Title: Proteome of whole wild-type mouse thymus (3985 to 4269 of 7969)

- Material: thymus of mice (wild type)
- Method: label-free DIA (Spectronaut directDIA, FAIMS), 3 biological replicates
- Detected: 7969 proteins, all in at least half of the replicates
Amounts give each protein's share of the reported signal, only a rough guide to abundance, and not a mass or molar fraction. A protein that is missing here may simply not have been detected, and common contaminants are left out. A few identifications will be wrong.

gene	protein	amount (ppm)
Sema4b	Semaphorin-4B	14
Gsta2	Glutathione S-transferase A2	14
Myd88	Myeloid differentiation primary response protein MyD88	14
Parp2	Poly [ADP-ribose] polymerase 2	14
Slirp	SRA stem-loop-interacting RNA-binding protein, mitochondrial	14
Vps18	Vacuolar protein sorting-associated protein 18 homolog	14
Maea	E3 ubiquitin-protein transferase MAEA	14
Baz2a	Bromodomain adjacent to zinc finger domain protein 2A	14
Pex19	Peroxisomal biogenesis factor 19	14
Sh3bgrl2	SH3 domain-binding glutamic acid-rich-like protein 2	14
Rab43	Ras-related protein Rab-43	14
Abcb7	Iron-sulfur clusters transporter ABCB7, mitochondrial	14
Gpn1	GPN-loop GTPase 1	14
Ralgapb	Ral GTPase-activating protein subunit beta	14
Ercc4	DNA repair endonuclease XPF	14
F2	Prothrombin	14
Palm	Paralemmin-1	14
Med30	Mediator of RNA polymerase II transcription subunit 30	14
Copz2	Coatomer subunit zeta-2	14
Ubr2	E3 ubiquitin-protein ligase UBR2	14
Abt1	Activator of basal transcription 1	14
Sumf2	Inactive C-alpha-formylglycine-generating enzyme 2	14
Cul4a	Cullin-4A	14
Nfya	Nuclear transcription factor Y subunit alpha	14
Qtrt2	Queuine tRNA-ribosyltransferase accessory subunit 2	14
Ncdn	Neurochondrin	14
Pcf11	Pre-mRNA cleavage complex 2 protein Pcf11	14
Scfd2	Sec1 family domain-containing protein 2	14
Ulk3	Serine/threonine-protein kinase ULK3	14
Gid8	Glucose-induced degradation protein 8 homolog	14
Ppic	Peptidyl-prolyl cis-trans isomerase C	14
Eef1akmt1	EEF1A lysine methyltransferase 1	14
Taf9	Transcription initiation factor TFIID subunit 9	14
Pank4	4'-phosphopantetheine phosphatase	14
Gipc1	PDZ domain-containing protein GIPC1	14
Dnm3	Dynamin-3	14
Timm17b	Mitochondrial import inner membrane translocase subunit Tim17-B	14
Dennd4b	DENN domain-containing protein 4B	14
Htt	Huntingtin	14
Cutc	Copper homeostasis protein cutC homolog	14
Fech	Ferrochelatase, mitochondrial	14
Polr1b	DNA-directed RNA polymerase I subunit RPA2	14
Ten1	CST complex subunit TEN1	14
Kntc1	Kinetochore-associated protein 1	14
Pla2g4a	Cytosolic phospholipase A2	14
Lad1	Ladinin-1	14
Pogz	Pogo transposable element with ZNF domain	14
Vamp3	Vesicle-associated membrane protein 3	14
rp9	Retinitis pigmentosa 9 protein homolog	14
Pitpnc1	Cytoplasmic phosphatidylinositol transfer protein 1	14
Rab11fip1	Rab11 family-interacting protein 1	14
Hck	Tyrosine-protein kinase HCK	14
S100a8	Protein S100-A8	14
Smn1	Survival motor neuron protein	14
Gemin4	Gem (Nuclear organelle) associated protein 4	14
Mospd2	Motile sperm domain-containing protein 2	14
Arrb1	Beta-arrestin-1	14
Stxbp5	Syntaxin-binding protein 5	14
Atg5	Autophagy protein 5	14
Dph5	Diphthine methyl ester synthase	14
Coro2a	Coronin-2A	14
Ctu2	Cytoplasmic tRNA 2-thiolation protein 2	14
Vipas39	Spermatogenesis-defective protein 39 homolog	14
Gcc1	GRIP and coiled-coil domain-containing protein 1	14
Mitd1	MIT domain-containing protein 1	14
Chtop	Chromatin target of PRMT1 protein	14
Acad12	Acyl-Coenzyme A dehydrogenase family, member 12	14
Hltf	Helicase-like transcription factor	14
Rpp25l	Ribonuclease P protein subunit p25-like protein	14
Ephx2	Bifunctional epoxide hydrolase 2	14
Carm1	Histone-arginine methyltransferase CARM1	14
Ptcd2	Pentatricopeptide repeat-containing protein 2, mitochondrial	14
Pigu	GPI-anchor transamidase component PIGU	14
Gopc	Golgi-associated PDZ and coiled-coil motif-containing protein	14
Aven	Cell death regulator Aven	14
Dctn5	Dynactin subunit 5	14
Ccdc86	Coiled-coil domain-containing protein 86	14
Gfm2	Ribosome-releasing factor 2, mitochondrial	14
Serpinb6c	Serine (or cysteine) peptidase inhibitor, clade B, member 6c	14
Mettl3	N(6)-adenosine-methyltransferase catalytic subunit METTL3	14
Elf2	ETS-related transcription factor Elf-2	14
Mtr	Methionine synthase	14
Nop9	Nucleolar protein 9	14
Sts	Steryl-sulfatase	14
Kif15	Kinesin-like protein KIF15	14
Acox3	Peroxisomal acyl-coenzyme A oxidase 3	14
Itk	Tyrosine-protein kinase ITK/TSK	14
Mrps14	Small ribosomal subunit protein uS14m	14
Zmynd8	Zinc finger, MYND-type containing 8	14
Jpt2	Jupiter microtubule associated homolog 2	14
Fnbp1l	Formin-binding protein 1-like	14
Tor1a	Torsin-1A	14
Custos	Protein CUSTOS	14
Cog8	Conserved oligomeric Golgi complex subunit 8	14
Tma16	Translation machinery-associated protein 16	14
Tbpl1	TATA box-binding protein-like 1	14
Emc6	ER membrane protein complex subunit 6	14
Nabp1	SOSS complex subunit B2	14
Steep1	STING ER exit protein	14
Ube2q2	Ubiquitin-conjugating enzyme E2 Q2	14
Wac	WW domain-containing adapter protein with coiled-coil	14
B4galt1	Beta-1,4-galactosyltransferase 1	13
Ccdc51	Mitochondrial potassium channel	13
Dpp9	Dipeptidyl peptidase 9	13
Inpp5a	Inositol polyphosphate-5-phosphatase A	13
Trpv2	Transient receptor potential cation channel subfamily V member 2	13
Ascc3	Activating signal cointegrator 1 complex subunit 3	13
Trappc13	Trafficking protein particle complex subunit 13	13
Fhod1	FH1/FH2 domain-containing protein 1	13
Hbs1l	HBS1-like protein	13
Bud13	BUD13 homolog	13
Txnrd3	Thioredoxin reductase 3	13
Pop4	Ribonuclease P protein subunit p29	13
Ep400	E1A-binding protein p400	13
Chmp5	Charged multivesicular body protein 5	13
Zfx	Zinc finger X-chromosomal protein	13
Cks2	Cyclin-dependent kinases regulatory subunit 2	13
Ppip5k2	Inositol hexakisphosphate and diphosphoinositol-pentakisphosphate kinase 2	13
Esf1	ESF1 homolog	13
Tasor	Protein TASOR	13
Snx18	Sorting nexin-18	13
Ugt1a7	UDP-glucuronosyltransferase 1A7	13
Gse1	Genetic suppressor element 1	13
Art4	Ecto-ADP-ribosyltransferase 4	13
Senp1	Sentrin-specific protease 1	13
Csnk1g3	Casein kinase I isoform gamma-3	13
Polr2k	DNA-directed RNA polymerases I, II, and III subunit RPABC4	13
Rab29	Ras-related protein Rab-7L1	13
Mad2l1bp	MAD2L1-binding protein	13
Inppl1	Phosphatidylinositol 3,4,5-trisphosphate 5-phosphatase 2	13
Brat1	Integrator complex assembly factor BRAT1	13
Pls1	Plastin-1	13
Coq9	Ubiquinone biosynthesis protein COQ9, mitochondrial	13
Stat2	Signal transducer and activator of transcription 2	13
Taf6	Transcription initiation factor TFIID subunit 6	13
Diablo	Diablo IAP-binding mitochondrial protein	13
Ccnh	Cyclin-H	13
Smyd5	Protein-lysine N-trimethyltransferase SMYD5	13
Jmjd6	Bifunctional arginine demethylase and lysyl-hydroxylase JMJD6	13
Nsmce1	Non-structural maintenance of chromosomes element 1 homolog	13
Cyp51a1	Lanosterol 14-alpha demethylase	13
Rbm19	Probable RNA-binding protein 19	13
Abcc4	ATP-binding cassette sub-family C member 4	13
Gatm	Glycine amidinotransferase, mitochondrial	13
Trim16	Tripartite motif-containing protein 16	13
Fgfr1op2	FGFR1 oncogene partner 2 homolog	13
Trip10	Cdc42-interacting protein 4	13
Pgam2	Phosphoglycerate mutase 2	13
Rxra	Retinoic acid receptor RXR-alpha	13
Syvn1	E3 ubiquitin-protein ligase synoviolin	13
Armc6	Armadillo repeat-containing protein 6	13
Tmem97	Sigma intracellular receptor 2	13
Polr1f	DNA-directed RNA polymerase I subunit RPA43	13
Fabp6	Gastrotropin	13
Exoc1	Exocyst complex component 1	13
Morf4l2	Mortality factor 4-like protein 2	13
Tut4	Terminal uridylyltransferase 4	13
Ap1s2	AP-1 complex subunit sigma-2	13
Entpd2	Ectonucleoside triphosphate diphosphohydrolase 2	13
Rcbtb2	RCC1 and BTB domain-containing protein 2	13
Ormdl2	ORM1-like protein 2	13
Lemd3	Inner nuclear membrane protein Man1	13
Eea1	Early endosome antigen 1	13
Pou2f3	POU domain, class 2, transcription factor 3	13
Napsa	Napsin-A	13
Ear6	Ear6 protein	13
Synj1	Synaptojanin-1	13
Usp25	Ubiquitin carboxyl-terminal hydrolase 25	13
Plekha7	Pleckstrin homology domain-containing family A member 7	13
Nt5c3a	Cytosolic 5'-nucleotidase 3A	13
Nme7	Nucleoside diphosphate kinase homolog 7	13
Endou	Uridylate-specific endoribonuclease	13
Sirt7	NAD-dependent protein deacetylase sirtuin-7	13
Tab1	TGF-beta-activated kinase 1 and MAP3K7-binding protein 1	13
Pacc1	Proton-activated chloride channel	13
Trex1	Three-prime repair exonuclease 1	13
Atxn3	Ataxin-3	13
Parp4	Protein mono-ADP-ribosyltransferase PARP4	13
Epsti1	Epithelial-stromal interaction protein 1	13
Tyw1	S-adenosyl-L-methionine-dependent tRNA 4-demethylwyosine synthase TYW1	13
Vps53	Vacuolar protein sorting-associated protein 53 homolog	13
Kpna1	Importin subunit alpha-5	13
N4bp2	NEDD4 binding protein 2	13
Cenpc	Centromere protein C	13
Thada	tRNA (32-2'-O)-methyltransferase regulator THADA	13
Atad5	ATPase family AAA domain-containing protein 5	13
Zmym4	Zinc finger MYM-type protein 4	13
Tmem126a	Transmembrane protein 126A	13
Rasa2	Ras GTPase-activating protein 2	13
Mios	GATOR2 complex protein MIOS	13
Rgs14	Regulator of G-protein signaling 14	13
Tle5	TLE family member 5	13
Mycbp2	E3 ubiquitin-protein ligase MYCBP2	13
Ddah1	N(G),N(G)-dimethylarginine dimethylaminohydrolase 1	13
Eps8l2	Epidermal growth factor receptor kinase substrate 8-like protein 2	13
Srcap	Snf2-related CREBBP activator protein	13
Mnat1	CDK-activating kinase assembly factor MAT1	13
Ppp1r21	Protein phosphatase 1 regulatory subunit 21	13
Adipoq	Adiponectin	13
Sptlc1	Serine palmitoyltransferase 1	13
Slc27a4	Long-chain fatty acid transport protein 4	13
Zwint	Outer kinetochore KNL1 complex subunit ZWINT	13
Rufy3	Protein RUFY3	13
Pmvk	Phosphomevalonate kinase	13
Fbxw11	F-box/WD repeat-containing protein 11	13
Tmem254	Transmembrane protein 254	13
Mup1	Major urinary protein 1	13
Prkci	Protein kinase C iota type	13
Uap1	UDP-N-acetylhexosamine pyrophosphorylase	13
Exoc8	Exocyst complex component 8	13
Abcg1	ATP-binding cassette sub-family G member 1	13
Nol7	U3 small nucleolar RNA-associated protein NOL7	13
Thg1l	Probable tRNA(His) guanylyltransferase	13
Sla	Src-like-adapter	13
Smg1	Serine/threonine-protein kinase SMG1	13
Usp8	Ubiquitin carboxyl-terminal hydrolase 8	13
Abhd10	Palmitoyl-protein thioesterase ABHD10, mitochondrial	13
Rhot2	Mitochondrial Rho GTPase 2	13
Rufy1	RUN and FYVE domain-containing protein 1	13
Bach1	Transcription regulator protein BACH1	13
Dglucy	D-glutamate cyclase, mitochondrial	13
Dtd2	D-aminoacyl-tRNA deacylase 2	13
L2hgdh	L-2-hydroxyglutarate dehydrogenase, mitochondrial	13
Atg12	Ubiquitin-like protein ATG12	13
Rfx2	DNA-binding protein RFX2	13
Kmt2b	Histone-lysine N-methyltransferase 2B	13
Dhrs11	Dehydrogenase/reductase SDR family member 11	13
Acp6	Lysophosphatidic acid phosphatase type 6	13
Myl9	Myosin regulatory light polypeptide 9	13
Bax	Apoptosis regulator BAX	13
H2-M3	Histocompatibility 2, M region locus 3	13
Hs2st1	Heparan sulfate 2-O-sulfotransferase 1	13
Ano10	Anoctamin-10	13
Mrps18a	Large ribosomal subunit protein mL66	13
Trmt112	Multifunctional methyltransferase subunit TRM112-like protein	13
Dsn1	Kinetochore-associated protein DSN1 homolog	13
Taok2	Serine/threonine-protein kinase TAO2	13
Zc3h4	Zinc finger CCCH domain-containing protein 4	13
Fam133b	Protein FAM133B	13
Atm	Serine-protein kinase ATM	13
Tm9sf1	Transmembrane 9 superfamily member 1	13
Eml3	Echinoderm microtubule-associated protein-like 3	13
Trappc11	Trafficking protein particle complex subunit 11	13
Bckdk	Branched-chain alpha-ketoacid dehydrogenase kinase	13
Numbl	Numb-like protein	13
Ubxn6	UBX domain-containing protein 6	13
Polr3a	DNA-directed RNA polymerase subunit	13
Mbtd1	MBT domain-containing protein 1	13
Kri1	Protein KRI1 homolog	13
Nsd3	Histone-lysine N-methyltransferase NSD3	13
Ddx55	ATP-dependent RNA helicase DDX55	13
Npc1	NPC intracellular cholesterol transporter 1	13
Med14	Mediator of RNA polymerase II transcription subunit 14	13
Rgcc	Regulator of cell cycle RGCC	12
Dpp7	Dipeptidyl peptidase 2	12
Ramac	RNA guanine-N7 methyltransferase activating subunit	12
Col12a1	Collagen alpha-1(XII) chain	12
Mrpl34	Large ribosomal subunit protein bL34m	12
Dnajc24	DnaJ homolog subfamily C member 24	12
Znf622	Cytoplasmic 60S subunit biogenesis factor ZNF622	12
Use1	Vesicle transport protein USE1	12
Cdan1	Codanin-1	12
Leng8	Leukocyte receptor cluster member 8 homolog	12
Mpp7	MAGUK p55 subfamily member 7	12
Pan3	PAN2-PAN3 deadenylation complex subunit Pan3	12
Tmem160	Transmembrane protein 160	12
Ggct	Gamma-glutamylcyclotransferase	12
Nanp	N-acylneuraminate-9-phosphatase	12
Hira	Protein HIRA	12
Rabl6	Rab-like protein 6	12
Cavin3	Caveolae-associated protein 3	12
Trappc8	Trafficking protein particle complex 8	12
Tlk2	Serine/threonine-protein kinase tousled-like 2	12
Rpusd2	Pseudouridylate synthase RPUSD2	12
Spc24	Kinetochore protein Spc24	12
Ttc5	Tetratricopeptide repeat protein 5	12
Prr14	Proline-rich protein 14	12
Arid4a	AT-rich interactive domain-containing protein 4A	12
Tlk1	Serine/threonine-protein kinase tousled-like 1	12
Ndufaf2	NADH dehydrogenase [ubiquinone] 1 alpha subcomplex assembly factor 2	12
Cyb5r1	NADH-cytochrome b5 reductase 1	12
Rpp40	Ribonuclease P protein subunit p40	12
Uprt	Uracil phosphoribosyltransferase homolog	12
Gtf2h2	General transcription factor IIH subunit 2	12
Skt	Sickle tail protein	12